quiP, Acyl-homoserine lactone acylase QuiP in Pseudomonas aeruginosa

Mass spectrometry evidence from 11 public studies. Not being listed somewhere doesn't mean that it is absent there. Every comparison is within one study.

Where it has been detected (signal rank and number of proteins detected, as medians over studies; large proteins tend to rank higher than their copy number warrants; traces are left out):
cultured cells (Pseudomonas aeruginosa with Pseudomonas phage phiKZ) [rank 860 of 3300 (1 study)]
cultured cells (Pseudomonas aeruginosa with Pseudomonas phage WCHPA-P1) [rank 970 of 3400 (1 study)]
cultured cells [rank 1200 of 2800 (9 studies, middle half 1100 to 1500)]

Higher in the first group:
Pseudomonas aeruginosa clinical isolate LESB58 grown in cation-adjusted Mueller-Hinton broth; carbenicillin (4 h) vs untreated 4 h control: 2.9× (n=4)

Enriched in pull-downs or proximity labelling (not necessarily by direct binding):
streptavidin enrichments of D3 probe-labelled proteins from Pseudomonas aeruginosa PAO1 cells; 50 µM D3 probe enrichment vs DMSO: 2.8× (n=4)
streptavidin enrichments of D3 probe-labelled proteins from Pseudomonas aeruginosa PAO1 cells; 100 µM D3 probe enrichment vs DMSO: 5.7× (n=4)
streptavidin enrichments of D3 probe-labelled proteins from Pseudomonas aeruginosa PAO1 cells; 10 µM D3 probe enrichment vs DMSO: 7× (n=4)